# Proteins recovered with HA-tagged ALR from denatured human HEK293 cell lysates

ALR (GFER) is the sulfhydryl oxidase that reoxidises CHCHD4 (MIA40) in the mitochondrial intermembrane space disulfide relay. HA-tagged ALR was expressed in HEK293 Flp-In T-REx cells, which were then lysed under denaturing conditions. Anti-HA immunoprecipitates were compared with those from mock cells. Denaturing lysis breaks up most non-covalent complexes, so the partners that remain are likely to be very tightly or covalently bound.

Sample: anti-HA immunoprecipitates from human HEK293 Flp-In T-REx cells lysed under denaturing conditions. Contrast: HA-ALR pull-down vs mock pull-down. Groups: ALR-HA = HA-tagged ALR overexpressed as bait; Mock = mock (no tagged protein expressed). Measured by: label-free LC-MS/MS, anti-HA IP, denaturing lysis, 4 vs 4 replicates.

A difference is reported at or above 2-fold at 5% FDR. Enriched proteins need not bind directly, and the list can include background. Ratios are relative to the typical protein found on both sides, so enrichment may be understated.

Of 147 proteins tested, 16 were enriched.

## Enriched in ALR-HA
* GFER FAD-linked sulfhydryl oxidase ALR [P55789]: 34x
* AK2 Adenylate kinase 2, mitochondrial [P54819]: 34x
* VDAC2 Non-selective voltage-gated ion channel VDAC2 [P45880]: 7.1x
* VDAC3 Non-selective voltage-gated ion channel VDAC3 [Q9Y277]: 6.8x
* UBA52/RPS27A/UBB/… Ubiquitin-ribosomal protein eL40 fusion protein [P62987]: 3.8x

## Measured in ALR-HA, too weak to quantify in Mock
* CHCHD4 Mitochondrial intermembrane space import and assembly protein 40 [Q8N4Q1]: 4/4 replicates
* CPOX Oxygen-dependent coproporphyrinogen-III oxidase, mitochondrial [P36551]: 4/4 replicates
* TIMM50 Mitochondrial import inner membrane translocase subunit TIM50 [Q3ZCQ8]: 4/4 replicates
* COA7 Cytochrome c oxidase assembly factor 7 [Q96BR5]: 4/4 replicates
* MICU1 Calcium uptake protein 1, mitochondrial [Q9BPX6]: 4/4 replicates
* MICU2 Calcium uptake protein 2, mitochondrial [Q8IYU8]: 4/4 replicates
* NDUFA8 NADH dehydrogenase [ubiquinone] 1 alpha subcomplex subunit 8 [P51970]: 4/4 replicates
* ACTN4 Alpha-actinin-4 [O43707]: 4/4 replicates
* AIFM1 Apoptosis-inducing factor 1, mitochondrial [O95831]: 4/4 replicates
* DDX17 Probable ATP-dependent RNA helicase DDX17 [Q92841]: 4/4 replicates
* HSPA8/HSPA2 Heat shock cognate 71 kDa protein [P11142]: 4/4 replicates

CHCHD4 is recovered with the bait even under denaturing conditions, as is coproporphyrinogen oxidase CPOX. Intermembrane space proteins such as AK2, TIMM50, COA7, MICU1, MICU2 and NDUFA8 are also enriched, along with VDAC2 and VDAC3 from the outer membrane. Some enriched proteins are abundant cytosolic or nuclear proteins, such as HSPA8, DDX17 and ACTN4, and these may be background binders.